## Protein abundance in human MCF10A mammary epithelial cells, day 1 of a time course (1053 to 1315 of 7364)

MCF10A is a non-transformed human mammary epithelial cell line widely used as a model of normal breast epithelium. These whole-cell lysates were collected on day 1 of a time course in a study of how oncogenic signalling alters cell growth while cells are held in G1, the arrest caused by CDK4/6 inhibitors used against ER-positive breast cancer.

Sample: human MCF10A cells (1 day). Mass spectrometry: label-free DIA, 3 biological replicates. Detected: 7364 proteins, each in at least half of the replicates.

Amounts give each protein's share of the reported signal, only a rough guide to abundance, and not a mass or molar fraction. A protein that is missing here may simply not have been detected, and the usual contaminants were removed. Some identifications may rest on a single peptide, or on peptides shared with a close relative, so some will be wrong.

1053. ARPP19 (cAMP-regulated phosphoprotein 19)	130 ppm
1054. MMUT (Methylmalonyl-CoA mutase, mitochondrial)	130 ppm
1055. RBBP4 (Histone-binding protein RBBP4)	130 ppm
1056. LBR (Delta(14)-sterol reductase LBR)	130 ppm
1057. RBM39 (RNA-binding protein 39)	130 ppm
1058. PDXDC1 (Pyridoxal-dependent decarboxylase domain-containing protein 1)	130 ppm
1059. SBNO1 (Protein strawberry notch homolog 1)	130 ppm
1060. PGAM5 (Serine/threonine-protein phosphatase PGAM5, mitochondrial)	130 ppm
1061. IDH3B (Isocitrate dehydrogenase [NAD] subunit beta, mitochondrial)	130 ppm
1062. NUDT21 (Cleavage and polyadenylation specificity factor subunit 5)	120 ppm
1063. UQCRB (Cytochrome b-c1 complex subunit 7)	120 ppm
1064. ACIN1 (Apoptotic chromatin condensation inducer in the nucleus)	120 ppm
1065. IL18 (Interleukin-18)	120 ppm
1066. AP3D1 (AP-3 complex subunit delta-1)	120 ppm
1067. PFDN1 (Prefoldin subunit 1)	120 ppm
1068. SEC14L2 (SEC14-like protein 2)	120 ppm
1069. NUDT5 (ADP-sugar pyrophosphatase)	120 ppm
1070. ELP1 (Elongator complex protein 1)	120 ppm
1071. RAP1GDS1 (Rap1 GTPase-GDP dissociation stimulator 1)	120 ppm
1072. SQSTM1 (Sequestosome-1)	120 ppm
1073. IDI1 (Isopentenyl-diphosphate Delta-isomerase 1)	120 ppm
1074. NUCB1 (Nucleobindin-1)	120 ppm
1075. AP2A1 (AP-2 complex subunit alpha-1)	120 ppm
1076. TOMM34 (Mitochondrial import receptor subunit TOM34)	120 ppm
1077. ANKHD1 (Ankyrin repeat and KH domain-containing protein 1)	120 ppm
1078. ATXN10 (Ataxin-10)	120 ppm
1079. PDAP1 (28 kDa heat- and acid-stable phosphoprotein)	120 ppm
1080. NUP98 (Nuclear pore complex protein Nup98-Nup96)	120 ppm
1081. TXNDC12 (Thioredoxin domain-containing protein 12)	120 ppm
1082. THRAP3 (Thyroid hormone receptor-associated protein 3)	120 ppm
1083. ARHGEF1 (Rho guanine nucleotide exchange factor 1)	120 ppm
1084. POLR2B (DNA-directed RNA polymerase II subunit RPB2)	120 ppm
1085. G3BP2 (Ras GTPase-activating protein-binding protein 2)	120 ppm
1086. PFAS (Phosphoribosylformylglycinamidine synthase)	120 ppm
1087. HCFC1 (Host cell factor 1)	120 ppm
1088. NDUFA9 (NADH dehydrogenase [ubiquinone] 1 alpha subcomplex subunit 9, mitochondrial)	120 ppm
1089. NACAD (NAC-alpha domain-containing protein 1)	120 ppm
1090. EWSR1 (RNA-binding protein EWS)	120 ppm
1091. GNAI2 (Guanine nucleotide-binding protein G(i) subunit alpha-2)	120 ppm
1092. CAT (Catalase)	120 ppm
1093. MTREX (Exosome RNA helicase MTR4)	120 ppm
1094. NRDC (Nardilysin)	120 ppm
1095. DYNC1LI1 (Cytoplasmic dynein 1 light intermediate chain 1)	120 ppm
1096. HNRNPDL (Heterogeneous nuclear ribonucleoprotein D-like)	120 ppm
1097. COMT (Catechol O-methyltransferase)	120 ppm
1098. PAPSS1 (Bifunctional 3'-phosphoadenosine 5'-phosphosulfate synthase 1)	120 ppm
1099. ADSL (Adenylosuccinate lyase)	120 ppm
1100. ANP32A (Acidic leucine-rich nuclear phosphoprotein 32 family member A)	120 ppm
1101. NDUFS3 (NADH dehydrogenase [ubiquinone] iron-sulfur protein 3, mitochondrial)	120 ppm
1102. XPOT (Exportin-T)	120 ppm
1103. VASP (Vasodilator-stimulated phosphoprotein)	120 ppm
1104. EGFR (Epidermal growth factor receptor)	120 ppm
1105. EIF1 (Eukaryotic translation initiation factor 1)	120 ppm
1106. NCLN (BOS complex subunit NCLN)	120 ppm
1107. AP2A2 (AP-2 complex subunit alpha-2)	120 ppm
1108. COG6 (Conserved oligomeric Golgi complex subunit 6)	120 ppm
1109. CD109 (CD109 antigen)	120 ppm
1110. SEC23A (Protein transport protein Sec23A)	120 ppm
1111. PAFAH1B1 (Platelet-activating factor acetylhydrolase IB subunit beta)	120 ppm
1112. GSR (Glutathione reductase, mitochondrial)	120 ppm
1113. SERPINB6 (Serpin B6)	120 ppm
1114. OXA1L (Mitochondrial inner membrane protein OXA1L)	120 ppm
1115. ITPR3 (Inositol 1,4,5-trisphosphate-gated calcium channel ITPR3)	120 ppm
1116. DKC1 (H/ACA ribonucleoprotein complex subunit DKC1)	120 ppm
1117. DDX19A (ATP-dependent RNA helicase DDX19A)	120 ppm
1118. GOLGB1 (Golgin subfamily B member 1)	120 ppm
1119. USP10 (Ubiquitin carboxyl-terminal hydrolase 10)	120 ppm
1120. ASPH (Aspartyl/asparaginyl beta-hydroxylase)	120 ppm
1121. FEN1 (Flap endonuclease 1)	120 ppm
1122. PPIF (Peptidyl-prolyl cis-trans isomerase F, mitochondrial)	120 ppm
1123. NAPA (Alpha-soluble NSF attachment protein)	120 ppm
1124. DDX27 (Probable ATP-dependent RNA helicase DDX27)	110 ppm
1125. A0A096LPI6 (Utp12 domain-containing protein)	110 ppm
1126. ALDH1B1 (Aldehyde dehydrogenase X, mitochondrial)	110 ppm
1127. ELP4 (Elongator complex protein 4)	110 ppm
1128. ERO1A (ERO1-like protein alpha)	110 ppm
1129. SRRT (Serrate RNA effector molecule homolog)	110 ppm
1130. AP2M1 (AP-2 complex subunit mu)	110 ppm
1131. EPHA2 (Ephrin type-A receptor 2)	110 ppm
1132. CTDP1 (RNA polymerase II subunit A C-terminal domain phosphatase)	110 ppm
1133. TMEM43 (Transmembrane protein 43)	110 ppm
1134. FTSJ3 (pre-rRNA 2'-O-ribose RNA methyltransferase FTSJ3)	110 ppm
1135. RPS10P5 (Putative ribosomal protein eS10-like)	110 ppm
1136. EIF3K (Eukaryotic translation initiation factor 3 subunit K)	110 ppm
1137. DCUN1D5 (DCN1-like protein 5)	110 ppm
1138. SAR1A (Small COPII coat GTPase SAR1A)	110 ppm
1139. TSR1 (Pre-rRNA-processing protein TSR1 homolog)	110 ppm
1140. ARL6IP5 (PRA1 family protein 3)	110 ppm
1141. PPA2 (Inorganic pyrophosphatase 2, mitochondrial)	110 ppm
1142. ELOB (Elongin-B)	110 ppm
1143. PMPCA (Mitochondrial-processing peptidase subunit alpha)	110 ppm
1144. AFG3L2 (Mitochondrial inner membrane m-AAA protease component AFG3L2)	110 ppm
1145. PFKL (ATP-dependent 6-phosphofructokinase, liver type)	110 ppm
1146. PLEKHA1 (Pleckstrin homology domain-containing family A member 1)	110 ppm
1147. RPL26 (Large ribosomal subunit protein uL24)	110 ppm
1148. MTHFD1L (Monofunctional C1-tetrahydrofolate synthase, mitochondrial)	110 ppm
1149. VPS29 (Vacuolar protein sorting-associated protein 29)	110 ppm
1150. MVD (Diphosphomevalonate decarboxylase)	110 ppm
1151. RRM1 (Ribonucleoside-diphosphate reductase large subunit)	110 ppm
1152. UTP20 (Small subunit processome component 20 homolog)	110 ppm
1153. ABRACL (Costars family protein ABRACL)	110 ppm
1154. ACOT9 (Acyl-coenzyme A thioesterase 9, mitochondrial)	110 ppm
1155. ACP1 (Low molecular weight phosphotyrosine protein phosphatase)	110 ppm
1156. RAD50 (DNA repair protein RAD50)	110 ppm
1157. CYP51A1 (Lanosterol 14-alpha demethylase)	110 ppm
1158. MYH11 (Myosin-11)	110 ppm
1159. ENSA (Alpha-endosulfine)	110 ppm
1160. CORO1B (Coronin-1B)	110 ppm
1161. SPCS2 (Signal peptidase complex subunit 2)	110 ppm
1162. COPZ1 (Coatomer subunit zeta-1)	110 ppm
1163. SEC16A (Protein transport protein Sec16A)	110 ppm
1164. NPM3 (Nucleoplasmin-3)	110 ppm
1165. RO60 (RNA-binding protein RO60)	110 ppm
1166. OXCT1 (Succinyl-CoA:3-ketoacid coenzyme A transferase 1, mitochondrial)	110 ppm
1167. XPO5 (Exportin-5)	110 ppm
1168. KPNA4 (Importin subunit alpha-3)	110 ppm
1169. BID (BH3-interacting domain death agonist)	110 ppm
1170. ACADM (Medium-chain specific acyl-CoA dehydrogenase, mitochondrial)	110 ppm
1171. OPA1 (Dynamin-like GTPase OPA1, mitochondrial)	110 ppm
1172. WDR77 (Methylosome protein WDR77)	110 ppm
1173. RAB3GAP2 (Rab3 GTPase-activating protein non-catalytic subunit)	110 ppm
1174. SMARCA4 (SWI/SNF-related matrix-associated actin-dependent regulator of chromatin subfamily A member 4)	110 ppm
1175. HERC4 (Probable E3 ubiquitin-protein ligase HERC4)	110 ppm
1176. DUT (Deoxyuridine 5'-triphosphate nucleotidohydrolase, mitochondrial)	110 ppm
1177. PPM1G (Protein phosphatase 1G)	110 ppm
1178. GAPVD1 (GTPase-activating protein and VPS9 domain-containing protein 1)	110 ppm
1179. DAP3 (Small ribosomal subunit protein mS29)	110 ppm
1180. MRPL21 (Large ribosomal subunit protein bL21m)	110 ppm
1181. TARDBP (TAR DNA-binding protein 43)	110 ppm
1182. GET3 (ATPase GET3)	110 ppm
1183. SMC1A (Structural maintenance of chromosomes protein 1A)	110 ppm
1184. DEK (Protein DEK)	110 ppm
1185. GSS (Glutathione synthetase)	110 ppm
1186. PGM3 (Phosphoacetylglucosamine mutase)	110 ppm
1187. MCTS1 (Malignant T-cell-amplified sequence 1)	110 ppm
1188. GLUD1 (Glutamate dehydrogenase 1, mitochondrial)	110 ppm
1189. BCLAF1 (Bcl-2-associated transcription factor 1)	110 ppm
1190. DNAJC11 (DnaJ homolog subfamily C member 11)	110 ppm
1191. HNRNPUL1 (Heterogeneous nuclear ribonucleoprotein U-like protein 1)	110 ppm
1192. SAFB2 (Scaffold attachment factor B2)	110 ppm
1193. RNPS1 (RNA-binding protein with serine-rich domain 1)	110 ppm
1194. SCFD1 (Sec1 family domain-containing protein 1)	110 ppm
1195. HNRNPUL2 (Heterogeneous nuclear ribonucleoprotein U-like protein 2)	110 ppm
1196. PDCD10 (Programmed cell death protein 10)	110 ppm
1197. ANXA6 (Annexin A6)	110 ppm
1198. RAD23A (UV excision repair protein RAD23 homolog A)	110 ppm
1199. BLVRB (Flavin reductase (NADPH))	110 ppm
1200. HDAC2 (Histone deacetylase 2)	110 ppm
1201. SRSF10 (Serine/arginine-rich splicing factor 10)	110 ppm
1202. CLINT1 (Clathrin interactor 1)	100 ppm
1203. LUZP1 (Leucine zipper protein 1)	100 ppm
1204. AASDHPPT (L-aminoadipate-semialdehyde dehydrogenase-phosphopantetheinyl transferase)	100 ppm
1205. SLIRP (SRA stem-loop-interacting RNA-binding protein, mitochondrial)	100 ppm
1206. PSMD5 (26S proteasome non-ATPase regulatory subunit 5)	100 ppm
1207. RPS6KA1 (Ribosomal protein S6 kinase alpha-1)	100 ppm
1208. NCAPD2 (Condensin complex subunit 1)	100 ppm
1209. GPS1 (COP9 signalosome complex subunit 1)	100 ppm
1210. GIPC1 (PDZ domain-containing protein GIPC1)	100 ppm
1211. CLNS1A (Methylosome subunit pICln)	100 ppm
1212. FAF2 (FAS-associated factor 2)	100 ppm
1213. SRP72 (Signal recognition particle subunit SRP72)	100 ppm
1214. CDC5L (Cell division cycle 5-like protein)	100 ppm
1215. CHORDC1 (Cysteine and histidine-rich domain-containing protein 1)	100 ppm
1216. GSTK1 (Glutathione S-transferase kappa 1)	100 ppm
1217. SDCBP (Syntenin-1)	100 ppm
1218. GLOD4 (Glyoxalase domain-containing protein 4)	100 ppm
1219. RPA1 (Replication protein A 70 kDa DNA-binding subunit)	100 ppm
1220. HPRT1 (Hypoxanthine-guanine phosphoribosyltransferase)	100 ppm
1221. NCKAP1 (Nck-associated protein 1)	100 ppm
1222. AFDN (Afadin)	100 ppm
1223. GOLGA3 (Golgin subfamily A member 3)	100 ppm
1224. GALNT2 (Polypeptide N-acetylgalactosaminyltransferase 2)	100 ppm
1225. SUCLG1 (Succinate--CoA ligase [ADP/GDP-forming] subunit alpha, mitochondrial)	100 ppm
1226. VTA1 (Vacuolar protein sorting-associated protein VTA1 homolog)	100 ppm
1227. EIF1AX (Eukaryotic translation initiation factor 1A, X-chromosomal)	100 ppm
1228. COPS4 (COP9 signalosome complex subunit 4)	100 ppm
1229. F11R (Junctional adhesion molecule A)	100 ppm
1230. NUP214 (Nuclear pore complex protein Nup214)	100 ppm
1231. SAMM50 (Sorting and assembly machinery component 50 homolog)	100 ppm
1232. ITGAV (Integrin alpha-V)	100 ppm
1233. SEPTIN11 (Septin-11)	100 ppm
1234. UBE2D2 (Ubiquitin-conjugating enzyme E2 D2)	100 ppm
1235. TRIP13 (Pachytene checkpoint protein 2 homolog)	100 ppm
1236. HADH (Hydroxyacyl-coenzyme A dehydrogenase, mitochondrial)	100 ppm
1237. DNAJB1 (DnaJ homolog subfamily B member 1)	100 ppm
1238. MRPS22 (Small ribosomal subunit protein mS22)	100 ppm
1239. DBNL (Drebrin-like protein)	100 ppm
1240. COL17A1 (Collagen alpha-1(XVII) chain)	100 ppm
1241. RPL36A (Large ribosomal subunit protein eL42)	100 ppm
1242. PAFAH1B3 (Platelet-activating factor acetylhydrolase IB subunit alpha1)	100 ppm
1243. SEC63 (Translocation protein SEC63 homolog)	100 ppm
1244. MSH2 (DNA mismatch repair protein Msh2)	100 ppm
1245. DNAJC7 (DnaJ homolog subfamily C member 7)	100 ppm
1246. ALCAM (CD166 antigen)	100 ppm
1247. SURF4 (Surfeit locus protein 4)	100 ppm
1248. RPS29 (Small ribosomal subunit protein uS14)	100 ppm
1249. HP1BP3 (Heterochromatin protein 1-binding protein 3)	100 ppm
1250. AP1M2 (AP-1 complex subunit mu-2)	100 ppm
1251. ACTA1 (Actin, alpha skeletal muscle)	100 ppm
1252. DARS2 (Aspartate--tRNA ligase, mitochondrial)	100 ppm
1253. MISP (Mitotic interactor and substrate of PLK1)	100 ppm
1254. PLAA (Phospholipase A-2-activating protein)	100 ppm
1255. CAVIN2 (Caveolae-associated protein 2)	99 ppm
1256. PPP1CB (Serine/threonine-protein phosphatase PP1-beta catalytic subunit)	99 ppm
1257. PFDN6 (Prefoldin subunit 6)	99 ppm
1258. EIF4E (Eukaryotic translation initiation factor 4E)	99 ppm
1259. AGPS (Alkyldihydroxyacetonephosphate synthase, peroxisomal)	99 ppm
1260. ITGB6 (Integrin beta-6)	98 ppm
1261. GBF1 (Golgi-specific brefeldin A-resistance guanine nucleotide exchange factor 1)	98 ppm
1262. POLR1C (DNA-directed RNA polymerases I and III subunit RPAC1)	98 ppm
1263. TRIP12 (E3 ubiquitin-protein ligase TRIP12)	98 ppm
1264. DPYSL3 (Dihydropyrimidinase-related protein 3)	98 ppm
1265. EIF2AK2 (Interferon-induced, double-stranded RNA-activated protein kinase)	98 ppm
1266. COX6C (Cytochrome c oxidase subunit 6C)	98 ppm
1267. SRSF9 (Serine/arginine-rich splicing factor 9)	98 ppm
1268. GNB1 (Guanine nucleotide-binding protein G(I)/G(S)/G(T) subunit beta-1)	98 ppm
1269. GBE1 (1,4-alpha-glucan-branching enzyme)	98 ppm
1270. UBA2 (SUMO-activating enzyme subunit 2)	98 ppm
1271. PNN (Pinin)	97 ppm
1272. DRG1 (Developmentally-regulated GTP-binding protein 1)	97 ppm
1273. DYNC1LI2 (Cytoplasmic dynein 1 light intermediate chain 2)	97 ppm
1274. NOL6 (Nucleolar protein 6)	97 ppm
1275. SMC4 (Structural maintenance of chromosomes protein 4)	97 ppm
1276. CARS2 (Probable cysteine--tRNA ligase, mitochondrial)	97 ppm
1277. CUL1 (Cullin-1)	97 ppm
1278. MTCH2 (Mitochondrial carrier homolog 2)	97 ppm
1279. RRM2 (Ribonucleoside-diphosphate reductase subunit M2)	97 ppm
1280. PLCB3 (1-phosphatidylinositol 4,5-bisphosphate phosphodiesterase beta-3)	97 ppm
1281. CCDC93 (Coiled-coil domain-containing protein 93)	97 ppm
1282. ELOC (Elongin-C)	97 ppm
1283. GSN (Gelsolin)	96 ppm
1284. UCK2 (Uridine-cytidine kinase 2)	96 ppm
1285. AP1G1 (AP-1 complex subunit gamma-1)	96 ppm
1286. CLIP1 (CAP-Gly domain-containing linker protein 1)	96 ppm
1287. RBM8A (RNA-binding protein 8A)	96 ppm
1288. SUMF2 (Inactive C-alpha-formylglycine-generating enzyme 2)	95 ppm
1289. NAA50 (N-alpha-acetyltransferase 50)	95 ppm
1290. U2SURP (U2 snRNP-associated SURP motif-containing protein)	95 ppm
1291. TLN2 (Talin-2)	95 ppm
1292. GNL2 (Nucleolar GTP-binding protein 2)	95 ppm
1293. PXN (Paxillin)	95 ppm
1294. STAT3 (Signal transducer and activator of transcription 3)	94 ppm
1295. SMS (Spermine synthase)	94 ppm
1296. PIR (Pirin)	94 ppm
1297. PRRC1 (Protein PRRC1)	94 ppm
1298. SEC61A1 (Protein transport protein Sec61 subunit alpha isoform 1)	94 ppm
1299. RBM3 (RNA-binding protein 3)	94 ppm
1300. CDH1 (Cadherin-1)	94 ppm
1301. SDF4 (45 kDa calcium-binding protein)	93 ppm
1302. MYO5A (Unconventional myosin-Va)	93 ppm
1303. MYO1E (Unconventional myosin-Ie)	93 ppm
1304. ARHGEF2 (Rho guanine nucleotide exchange factor 2)	93 ppm
1305. CAMK2G (Calcium/calmodulin-dependent protein kinase type II subunit gamma)	93 ppm
1306. LRRFIP1 (Leucine-rich repeat flightless-interacting protein 1)	93 ppm
1307. ECH1 (Delta(3,5)-Delta(2,4)-dienoyl-CoA isomerase, mitochondrial)	93 ppm
1308. DHX29 (ATP-dependent RNA helicase DHX29)	93 ppm
1309. PTBP2 (Polypyrimidine tract-binding protein 2)	93 ppm
1310. ERGIC1 (Endoplasmic reticulum-Golgi intermediate compartment protein 1)	92 ppm
1311. GNPDA1 (Glucosamine-6-phosphate deaminase 1)	92 ppm
1312. DNAJA2 (DnaJ homolog subfamily A member 2)	92 ppm
1313. SRP54 (Signal recognition particle subunit SRP54)	92 ppm
1314. ALDH3A2 (Aldehyde dehydrogenase family 3 member A2)	92 ppm
1315. SQLE (Squalene monooxygenase)	92 ppm